== Proteome of Desulfofundulus kuznetsovii strain TPOSR grown on lactate and sulfate with cobalt and vitamin B12 [1-316 of 1265] ==

Desulfofundulus kuznetsovii is a thermophilic, spore-forming, sulfate-reducing bacterium. Strain TPOSR was isolated from a 55 °C anaerobic reactor and lacks the catalytic subunit of the cobalt-dependent methanol methyltransferase found in the type strain. Here the whole-cell proteome was measured in TPOSR grown anaerobically on lactate with sulfate as electron acceptor, in medium containing cobalt and vitamin B12. This is the non-alcohol reference condition for the strain's alcohol metabolism.

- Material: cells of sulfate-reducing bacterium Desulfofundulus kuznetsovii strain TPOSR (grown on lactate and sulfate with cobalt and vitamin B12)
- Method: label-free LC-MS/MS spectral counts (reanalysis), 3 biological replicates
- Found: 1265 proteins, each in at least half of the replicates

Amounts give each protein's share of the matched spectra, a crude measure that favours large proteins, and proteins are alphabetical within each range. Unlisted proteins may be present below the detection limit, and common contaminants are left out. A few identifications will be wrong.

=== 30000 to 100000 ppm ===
- Chaperonin GroEL (groEL)

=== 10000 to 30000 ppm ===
- Large ribosomal subunit protein uL14 (rplN)
- Dissimilatory sulfite reductase alpha subunit (SAMN02745219_00872)
- sulfate adenylyltransferase (SAMN02745219_03055)
- Adenylylsulfate reductase subunit A (SAMN02745219_03058)
- Elongation factor Tu (tuf)

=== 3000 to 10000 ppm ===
- Adenylate kinase (adk)
- Alanine--tRNA ligase (alaS)
- ATP synthase subunit alpha (atpA)
- ATP synthase subunit beta (atpD)
- Nicotinate-nucleotide--dimethylbenzimidazole phosphoribosyltransferase (cobT)
- Enolase (eno)
- Fructose-1,6-bisphosphate aldolase/phosphatase (fbp)
- Signal recognition particle protein (ffh)
- Formate--tetrahydrofolate ligase (fhs)
- CoA-binding protein (GFC01_05605)
- Isoleucine--tRNA ligase (ileS)
- Translation initiation factor IF-2 (infB)
- 4-hydroxy-3-methylbut-2-enyl diphosphate reductase (ispH)
- S-adenosylmethionine synthase (metK)
- NADH-quinone oxidoreductase subunit D (nuoD)
- Phosphoglycerate kinase (pgk)
- Gamma-glutamyl phosphate reductase (proA)
- Phosphoribosylaminoimidazole-succinocarboxamide synthase (purC)
- Bifunctional purine biosynthesis protein PurH (purH)
- Large ribosomal subunit protein uL5 (rplE)
- Large ribosomal subunit protein uL16 (rplP)
- Large ribosomal subunit protein bL27 (rpmA)
- DNA-directed RNA polymerase subunit beta (rpoB)
- DNA-directed RNA polymerase subunit beta' (rpoC)
- Small ribosomal subunit protein uS7 (rpsG)
- Pyruvate, phosphate dikinase (SAMN02745219_00017)
- TRAP-type C4-dicarboxylate transport system, substrate-binding protein (SAMN02745219_00230)
- Ribonucleoside-triphosphate reductase class III catalytic subunit (SAMN02745219_00654)
- Dissimilatory sulfite reductase beta subunit (SAMN02745219_00873)
- tRNA 2-thiouridine synthesizing protein E (SAMN02745219_00880)
- Elongation factor G (SAMN02745219_00901)
- Glyceraldehyde-3-phosphate dehydrogenase (SAMN02745219_00963)
- CO-methylating acetyl-CoA synthase corrinoid iron-sulfur protein large subunit (SAMN02745219_00979)
- CO-methylating acetyl-CoA synthase (SAMN02745219_00980)
- Carbon monoxide dehydrogenase (SAMN02745219_00981)
- Carbon monoxide dehydrogenase (SAMN02745219_00985)
- DNA-binding protein HU-beta (SAMN02745219_01013)
- Acetyltransferase (SAMN02745219_01243)
- 2-oxoglutarate ferredoxin oxidoreductase subunit alpha (SAMN02745219_02100)
- 2-oxoglutarate ferredoxin oxidoreductase subunit beta (SAMN02745219_02101)
- Glutamate synthase (NADPH/NADH) small chain (SAMN02745219_02206)
- Homocitrate synthase NifV (SAMN02745219_02409)
- ATP-dependent Clp protease ATP-binding subunit ClpC (SAMN02745219_02750)
- Dissimilatory adenylylsulfate reductase beta subunit (SAMN02745219_03057)
- Quinone-modifying oxidoreductase subunit QmoA (SAMN02745219_03059)
- Putative adenylylsulfate reductase-associated electron transfer protein QmoB (SAMN02745219_03060)
- D-3-phosphoglycerate dehydrogenase (SAMN02745219_03140)
- NADH-quinone oxidoreductase subunit F (SAMN02745219_03254)

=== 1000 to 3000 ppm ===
- ATP-dependent helicase/nuclease subunit A (addA)
- Acetylornithine aminotransferase (argD)
- Argininosuccinate synthase (argG)
- Arginine--tRNA ligase (argS)
- ATP synthase epsilon chain (atpC)
- ATP synthase gamma chain (atpG)
- ATP-dependent Clp protease proteolytic subunit (clpP)
- ATP-dependent Clp protease ATP-binding subunit ClpX (clpX)
- Global transcriptional regulator CodY (codY)
- Cysteine--tRNA ligase (cysS)
- 4-hydroxy-tetrahydrodipicolinate synthase (dapA)
- 4-hydroxy-tetrahydrodipicolinate reductase (dapB)
- LL-diaminopimelate aminotransferase (dapL)
- Chaperone protein DnaK (dnaK)
- Flotillin-like protein FloA (floA)
- Bifunctional protein FolD (folD)
- Ribosome-recycling factor (frr)
- ATP-dependent zinc metalloprotease FtsH (ftsH)
- Cell division protein FtsZ (ftsZ)
- Elongation factor G (fusA)
- Glutamyl-tRNA(Gln) amidotransferase subunit A (gatA)
- Aspartyl/glutamyl-tRNA(Asn/Gln) amidotransferase subunit B (gatB)
- Methyltetrahydrofolate--corrinoid methyltransferase (GFC01_12460)
- Glutamine--fructose-6-phosphate aminotransferase [isomerizing] (glmS)
- Serine hydroxymethyltransferase (glyA)
- Glycine--tRNA ligase beta subunit (glyS)
- Co-chaperonin GroES (groES)
- GMP synthase [glutamine-hydrolyzing] (guaA)
- Inosine-5'-monophosphate dehydrogenase (guaB)
- DNA gyrase subunit A (gyrA)
- DNA gyrase subunit B (gyrB)
- Glutamate-1-semialdehyde 2,1-aminomutase (hemL)
- 1-(5-phosphoribosyl)-5-[(5-phosphoribosylamino)methylideneamino] imidazole-4-carboxamide isomerase (hisA)
- Histidinol dehydrogenase (hisD)
- ATP phosphoribosyltransferase (hisG)
- Ribosome hibernation promoting factor (hpf)
- K(+)-insensitive pyrophosphate-energized proton pump (hppA)
- ATP-dependent protease ATPase subunit HslU (hslU)
- Ketol-acid reductoisomerase (NADP(+)) (ilvC)
- Translation initiation factor IF-3 (infC)
- RNA-binding protein KhpB (khpB)
- 2-isopropylmalate synthase (leuA)
- 3-isopropylmalate dehydrogenase (leuB)
- 3-isopropylmalate dehydratase large subunit (leuC)
- 3-isopropylmalate dehydratase small subunit (leuD)
- Leucine--tRNA ligase (leuS)
- Lon protease (lon)
- Malate dehydrogenase (mdh)
- Transcription-repair-coupling factor (mfd)
- DNA mismatch repair protein MutS (mutS)
- Nucleoside diphosphate kinase (ndk)
- NADH-quinone oxidoreductase subunit B (nuoB)
- Pyridoxal 5'-phosphate synthase subunit PdxS (pdxS)
- ATP-dependent 6-phosphofructokinase (pfkA)
- Phenylalanine--tRNA ligase alpha subunit (pheS)
- Polyribonucleotide nucleotidyltransferase (pnp)
- Glutamate 5-kinase (proB)
- Ribose-phosphate pyrophosphokinase (prs)
- Adenylosuccinate synthetase (purA)
- N5-carboxyaminoimidazole ribonucleotide mutase (purE)
- CTP synthase (pyrG)
- Bifunctional protein PyrR (pyrR)
- Redox-sensing transcriptional repressor Rex (rex)
- Transcription termination factor Rho (rho)
- Riboflavin biosynthesis protein RibBA (ribBA)
- Ribonuclease Y (rny)
- Large ribosomal subunit protein uL1 (rplA)
- Large ribosomal subunit protein uL2 (rplB)
- Large ribosomal subunit protein uL3 (rplC)
- Large ribosomal subunit protein uL4 (rplD)
- Large ribosomal subunit protein uL6 (rplF)
- Large ribosomal subunit protein bL9 (rplI)
- Large ribosomal subunit protein uL10 (rplJ)
- Large ribosomal subunit protein uL13 (rplM)
- Large ribosomal subunit protein bL17 (rplQ)
- Large ribosomal subunit protein bL19 (rplS)
- Large ribosomal subunit protein uL22 (rplV)
- Large ribosomal subunit protein uL23 (rplW)
- Large ribosomal subunit protein uL24 (rplX)
- DNA-directed RNA polymerase subunit alpha (rpoA)
- Small ribosomal subunit protein uS2 (rpsB)
- Small ribosomal subunit protein uS3 (rpsC)
- Small ribosomal subunit protein uS4 (rpsD)
- Small ribosomal subunit protein uS5 (rpsE)
- Small ribosomal subunit protein bS6 (rpsF)
- Small ribosomal subunit protein uS9 (rpsI)
- Small ribosomal subunit protein uS10 (rpsJ)
- Small ribosomal subunit protein uS12 (rpsL)
- Small ribosomal subunit protein uS13 (rpsM)
- Small ribosomal subunit protein uS17 (rpsQ)
- Small ribosomal subunit protein uS19 (rpsS)
- Acetyl-CoA carboxylase, carboxyltransferase component (SAMN02745219_00002)
- CBS domain-containing protein (SAMN02745219_00019)
- Branched-chain amino acid transport system substrate-binding protein (SAMN02745219_00112)
- Thiosulfate reductase / polysulfide reductase chain A (SAMN02745219_00144)
- Threonine synthase (SAMN02745219_00187)
- Maltodextrin phosphorylase (SAMN02745219_00188)
- Phenylacetate-coenzyme A ligase (SAMN02745219_00225)
- Iron-sulfur cluster-binding protein (SAMN02745219_00336)
- 3-deoxy-D-arabinoheptulosonate-7-phosphate synthase (SAMN02745219_00384)
- Oxaloacetate decarboxylase, alpha subunit (SAMN02745219_00413)
- Propionyl-CoA carboxylase beta chain (SAMN02745219_00417)
- PAS domain S-box-containing protein (SAMN02745219_00425)
- TIGR00255 family protein (SAMN02745219_00478)
- Aminotransferase (SAMN02745219_00479)
- Transketolase (SAMN02745219_00565)
- Predicted RNA-binding protein (SAMN02745219_00572)
- Glyceraldehyde-3-phosphate dehydrogenase (SAMN02745219_00590)
- HD/PDEase domain-containing protein (SAMN02745219_00602)
- histidine kinase (SAMN02745219_00661)
- DUF7744 domain-containing protein (SAMN02745219_00714)
- DNA-binding transcriptional regulator, GntR family (SAMN02745219_00758)
- NADPH-dependent glutamate synthase beta chain (SAMN02745219_00786)
- Dissimilatory sulfite reductase D (DsrD) (SAMN02745219_00874)
- Fe-S oxidoreductase (SAMN02745219_00879)
- UPF0182 protein SAMN02745219_00897 (SAMN02745219_00897)
- Galactose-1-phosphate uridylyltransferase (SAMN02745219_00899)
- Amino acid/amide ABC transporter ATP-binding protein 2, HAAT family (SAMN02745219_00933)
- DUF3786 domain-containing protein (SAMN02745219_00942)
- Precorrin-8X methylmutase /cobalt-precorrin 8 methylmutase (SAMN02745219_00947)
- Methylenetetrahydrofolate reductase (SAMN02745219_00964)
- Methylene-tetrahydrofolate reductase C terminal (SAMN02745219_00965)
- Heterodisulfide reductase subunit A (SAMN02745219_00967)
- NAD(P)H-flavin reductase (SAMN02745219_00969)
- 4Fe-4S dicluster domain-containing protein (SAMN02745219_00970)
- Heterodisulfide reductase subunit B (SAMN02745219_00973)
- CoB--CoM heterodisulfide reductase subunit C (SAMN02745219_00974)
- Heterodisulfide reductase subunit A (SAMN02745219_00975)
- Acetyl-CoA synthase (SAMN02745219_00984)
- Probable nicotinate-nucleotide pyrophosphorylase [carboxylating] (SAMN02745219_01076)
- Acetolactate synthase small subunit (SAMN02745219_01103)
- Acetolactate synthase (SAMN02745219_01104)
- Aldehyde:ferredoxin oxidoreductase (SAMN02745219_01163)
- Probable 6-oxopurine nucleoside phosphorylase (SAMN02745219_01221)
- 3-oxoacyl-[acyl-carrier-protein] reductase (SAMN02745219_01234)
- DRTGG domain-containing protein (SAMN02745219_01242)
- Putative GTP cyclohydrolase 1 type 2, NIF3 family (SAMN02745219_01371)
- LarA-like N-terminal domain-containing protein (SAMN02745219_01411)
- Fatty-acyl-CoA synthase (SAMN02745219_01463)
- Septum site-determining protein MinD (SAMN02745219_01489)
- Aconitase (SAMN02745219_01632)
- Flavorubredoxin (SAMN02745219_01640)
- TldD protein (SAMN02745219_01738)
- NADPH-dependent 2,4-dienoyl-CoA reductase, sulfur reductase (SAMN02745219_01747)
- Oxaloacetate decarboxylase, alpha subunit (SAMN02745219_01775)
- tRNA nucleotidyltransferase (CCA-adding enzyme) (SAMN02745219_01993)
- Tryptophan--tRNA ligase (SAMN02745219_01995)
- 3-deoxy-D-arabinoheptulosonate-7-phosphate synthase (SAMN02745219_02015)
- 3-deoxy-D-arabinoheptulosonate-7-phosphate synthase (SAMN02745219_02016)
- Zinc transport system substrate-binding protein (SAMN02745219_02043)
- 2-oxoglutarate ferredoxin oxidoreductase subunit gamma (SAMN02745219_02102)
- Phosphoglucomutase (SAMN02745219_02185)
- Ferredoxin--NADP+ reductase (SAMN02745219_02205)
- Formiminotetrahydrofolate cyclodeaminase (SAMN02745219_02209)
- 2-oxoglutarate ferredoxin oxidoreductase subunit alpha (SAMN02745219_02230)
- Ferredoxin (SAMN02745219_02238)
- Nitrogen fixation protein NifU (SAMN02745219_02286)
- Uncharacterized conserved protein, DUF169 family (SAMN02745219_02339)
- NifU-like domain-containing protein (SAMN02745219_02344)
- Adenylosuccinate lyase (SAMN02745219_02436)
- Uncharacterized conserved protein, DUF1015 family (SAMN02745219_02445)
- Selenocysteine-specific elongation factor (SAMN02745219_02517)
- Glutamate synthase domain-containing protein 2 (SAMN02745219_02632)
- Fe-S oxidoreductase (SAMN02745219_02671)
- Putative ABC transport system substrate-binding protein (SAMN02745219_02680)
- Chemotaxis protein CheA (SAMN02745219_02756)
- Pyruvate kinase (SAMN02745219_02798)
- Phenylacetate-coenzyme A ligase (SAMN02745219_02829)
- Indolepyruvate oxidoreductase subunit IorA (SAMN02745219_02830)
- Glycolate oxidase iron-sulfur subunit (SAMN02745219_02945)
- Glycolate oxidase (SAMN02745219_02946)
- Uncharacterized protein (SAMN02745219_02948)
- Phenylacetate-coenzyme A ligase (SAMN02745219_02953)
- NADH-quinone oxidoreductase subunit I (SAMN02745219_02984)
- Uncharacterized protein (SAMN02745219_03056)
- Fe-S oxidoreductase (SAMN02745219_03061)
- Delta-aminolevulinic acid dehydratase (SAMN02745219_03070)
- Succinate dehydrogenase / fumarate reductase flavoprotein subunit (SAMN02745219_03089)
- Rubrerythrin (SAMN02745219_03239)
- Formate dehydrogenase (NADP) alpha subunit (SAMN02745219_03250)
- NADPH-dependent 2,4-dienoyl-CoA reductase, sulfur reductase (SAMN02745219_03268)
- Phosphomethylpyrimidine synthase (SAMN02745219_03344)
- CRISPR-associated protein TM1802 (Cas_TM1802) (SAMN02745219_03415)
- Iron-sulfur cluster carrier protein (SAMN02745219_03435)
- Aspartate aminotransferase (SAMN02745219_03478)
- Protein translocase subunit SecA (secA)
- Serine--tRNA ligase (serS)
- Polyamine aminopropyltransferase (speE)
- Succinate--CoA ligase (sucC)
- Probable transaldolase (tal)
- Phosphomethylpyrimidine synthase (thiC)
- Threonine--tRNA ligase (thrS)
- Trigger factor (tig)
- Tryptophan synthase beta chain (trpB)
- Elongation factor Ts (tsf)
- Tyrosine--tRNA ligase (tyrS)
- UvrABC system protein A (uvrA)
- UvrABC system protein B (uvrB)
- Valine--tRNA ligase (valS)

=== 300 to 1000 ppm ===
- 3-dehydroquinate synthase (aroB)
- Aspartate--tRNA(Asp/Asn) ligase (aspS)
- ATP synthase subunit b (atpF)
- Peptide deformylase (def)
- GTPase Der (der)
- Chromosomal replication initiator protein DnaA (dnaA)
- 1-deoxy-D-xylulose-5-phosphate synthase (dxs)
- Aldehyde ferredoxin oxidoreductase (GFC01_00320)
- Mandelate racemase/muconate lactonizing enzyme family protein (GFC01_00335)
- Iron-containing alcohol dehydrogenase (GFC01_00340)
- Nuclease SbcCD subunit C (GFC01_08195)
- Ketoisovalerate oxidoreductase (GFC01_08270)
- DUF499 domain-containing protein (GFC01_12375)
- Dihydroxy-acid dehydratase (ilvD)
- DNA ligase (ligA)
- Methionine--tRNA ligase (metG)
- Quinolinate synthase (nadA)
- Transcription termination/antitermination protein NusA (nusA)
- Phenylalanine--tRNA ligase beta subunit (pheT)
- DNA polymerase I (polA)
- Peptide chain release factor 1 (prfA)
- Phosphoribosylamine--glycine ligase (purD)
- Phosphoribosylformylglycinamidine synthase subunit PurL (purL)
- Protein RecA (recA)
- 6,7-dimethyl-8-ribityllumazine synthase (ribH)
- Ribonuclease J (rnj)
- Small ribosomal subunit protein uS8 (rpsH)
- Small ribosomal subunit protein uS15 (rpsO)
- Putative pyruvate, phosphate dikinase regulatory protein (SAMN02745219_00018)
- PhoH-like protein (SAMN02745219_00054)
- Indolepyruvate oxidoreductase subunit IorA (SAMN02745219_00227)
- Methylmalonyl-CoA epimerase (SAMN02745219_00418)
- methylmalonyl-CoA mutase (SAMN02745219_00420)
- Fumarate hydratase subunit alpha (SAMN02745219_00424)
- Putative regulatory protein SAMN02745219_00477 (SAMN02745219_00477)
- Methionine synthase II (Cobalamin-independent) (SAMN02745219_00626)
- Phosphate ABC transporter ATP-binding protein, PhoT family (SAMN02745219_00662)
- Fe-S oxidoreductase (SAMN02745219_00785)
- Amino acid/amide ABC transporter substrate-binding protein, HAAT family (SAMN02745219_00937)
- CbiX protein (SAMN02745219_00948)
- Formate dehydrogenase subunit beta (SAMN02745219_00997)
- Citramalate synthase (SAMN02745219_01096)
- Molybdopterin molybdenumtransferase (SAMN02745219_01156)
- Tetratricopeptide repeat-containing protein (SAMN02745219_01512)
- Flagellar biosynthesis protein FlhF (SAMN02745219_01568)
- Uncharacterized conserved protein YacL, contains PIN and TRAM domains (SAMN02745219_01604)
- Zinc transport system ATP-binding protein (SAMN02745219_02044)
- Transcriptional pleiotropic regulator of transition state genes (SAMN02745219_02111)
- Transcriptional attenuator, LytR family (SAMN02745219_02173)
- Thioredoxin (SAMN02745219_02270)
- Glyoxylase, beta-lactamase superfamily II (SAMN02745219_02307)
- AAA domain-containing protein (SAMN02745219_02353)
- Isocitrate dehydrogenase (NAD+) (SAMN02745219_02406)
- Uncharacterized protein (SAMN02745219_02499)
- Glutamine synthetase (SAMN02745219_02635)
- Acetolactate synthase small subunit (SAMN02745219_02641)
- Acetoin utilization protein AcuB (SAMN02745219_02864)
- NADH-quinone oxidoreductase subunit C (SAMN02745219_02981)
- Aspartate aminotransferase (SAMN02745219_03141)
- CRISPR-associated protein, Csh2 family (SAMN02745219_03416)
- L-seryl-tRNA(Sec) selenium transferase (selA)
- RNA polymerase sigma factor SigA (sigA)
- Thiamine thiazole synthase (thi4)

The core dissimilatory sulfate reduction pathway ranks near the top: sulfate adenylyltransferase, both subunits of adenylylsulfate reductase and the alpha and beta subunits of dissimilatory sulfite reductase. So do carbon monoxide dehydrogenase, CO-methylating acetyl-CoA synthase and formate–tetrahydrofolate ligase of the Wood–Ljungdahl pathway, alongside chaperonin GroEL, elongation factor Tu and ribosomal proteins. Proteins were identified by matching spectra to sequences of closely related Desulfofundulus species, so gene identifiers and names refer to those homologs rather than to the strain's own annotation.